Rattus norvegicus Snrpd2 Small nuclear ribonucleoprotein Sm D2 [B5DES0]

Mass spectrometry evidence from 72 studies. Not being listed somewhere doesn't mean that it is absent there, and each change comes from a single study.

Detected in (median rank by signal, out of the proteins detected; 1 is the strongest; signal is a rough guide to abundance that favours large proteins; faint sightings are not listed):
heart primordium — #300 of 7200 (1 study)
thymus — #280 of 3800 (1 study)
atrial cardiomyocytes — #300 of 4400 (1 study)
primitive heart tube — #420 of 7100 (1 study)
glomerulus — #400 of 6200 (1 study)
oligodendrocyte precursor cells — #370 of 3400 (1 study)
testis — #490 of 4400 (2 studies, 440 to 530)
lung — #760 of 7600 (2 studies, 690 to 830)
INS-1E cells — #710 of 6300 (2 studies, 690 to 730)
kidney tubules — #730 of 5900 (1 study)
R28 cells — #680 of 4200 (1 study)
PC12 cells — #660 of 3700 (2 studies, 420 to 890)
bone marrow mesenchymal stromal cells — #1000 of 7300 (1 study)
ependymal cells — #400 of 1100 (1 study)
skin — #360 of 780 (1 study)
astrocytes — #870 of 3700 (1 study)
cerebral cortex — #910 of 3900 (1 study)
submandibular gland — #1000 of 4700 (1 study)
kidney — #1200 of 5100 (3 studies, 980 to 1300)
right atrium — #1400 of 5700 (1 study)
RCS cells — #1000 of 3400 (1 study)
left atrium — #1400 of 5600 (1 study)
nucleus accumbens — #1500 of 5900 (2 studies, 1300 to 1700)
colon — #830 of 1800 (1 study)
INS-1 cells — #1400 of 5000 (1 study)
ovary — #1000 of 2400 (1 study)
cortical neurons — #1200 of 3300 (2 studies, 920 to 1500)
heart — #1400 of 4400 (5 studies, 1200 to 2100)
spinal cord — #1700 of 6700 (2 studies, 480 to 3000)
skeletal muscle — #1200 of 3400 (1 study)
left ventricle — #1600 of 5400 (1 study)
neurointermediate lobe of pituitary — #1900 of 7400 (2 studies, 1800 to 2000)
brain — #1400 of 3600 (4 studies, 1000 to 2000)
right ventricle — #1700 of 5300 (1 study)
medial amygdala — #1600 of 4500 (1 study)
medial prefrontal cortex — #1600 of 4500 (1 study)
NR8383 cells — #1900 of 6000 (1 study)
hippocampus — #1700 of 4600 (8 studies, middle half 1500 to 1900)
biotube graft — #990 of 1600 (1 study)
neocortex — #1400 of 3300 (1 study)
liver — #1500 of 3500 (6 studies, 1000 to 1600)
heart left ventricle — #1600 of 3300 (4 studies, 1500 to 1700)
cardiomyocytes — #1700 of 4000 (3 studies, 530 to 2700)
cultured neuronal cells — #2300 of 6300 (1 study)
primary hepatocytes — #1400 of 2200 (1 study)
visual cortex — #1300 of 1900 (1 study)
spermatids — #2000 of 4200 (1 study)
cardiomyocyte-neuron co-culture — #1600 of 2500 (1 study)
cardiac fibroblasts — #1700 of 2800 (1 study)
spermatocytes — #2300 of 4300 (1 study)
Sertoli cells — #2400 of 4400 (1 study)
frontal cortex — #3800 of 5800 (2 studies, 3000 to 4600)

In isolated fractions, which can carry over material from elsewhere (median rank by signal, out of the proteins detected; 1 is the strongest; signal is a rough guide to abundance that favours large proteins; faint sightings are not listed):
INS-1E cells, nucleus — #370 of 9300 (1 study)
forebrain, nucleus — #130 of 850 (1 study)
liver, microsomes — #550 of 5400 (1 study)
INS-1E cells, cytoplasm — #640 of 6800 (1 study)
INS-1E cells, membranes — #850 of 9300 (1 study)
L6 myoblasts, membranes — #1600 of 6200 (1 study)

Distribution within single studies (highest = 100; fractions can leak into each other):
testis 100, lung 58, kidney 40, skeletal muscle 32
testis 100, kidney 46, liver 44, brain 44
fractions of INS-1E cells: nucleus 100, cytoplasm 48, whole 30, membranes 21

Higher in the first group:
MCAO with 7 days reperfusion vs sham, in right cerebral cortex of adult rats: 1.6-fold (n=4)

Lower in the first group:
3 days of differentiation vs undifferentiated myoblasts, in membrane-enriched fraction of rat L6 myoblast cell line differentiated into myotubes: 1.3-fold (n=3)

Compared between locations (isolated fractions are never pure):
membrane fraction vs total lysate, in Rattus norvegicus INS-1E cells: 1.5-fold lower (n=3)
nucleus vs total lysate, in Rattus norvegicus INS-1E cells: 3.2-fold higher (n=3)
testis vs kidney, in Rattus norvegicus: 2.5-fold higher (n=4)
testis vs liver, in Rattus norvegicus: 2.4-fold higher (n=3)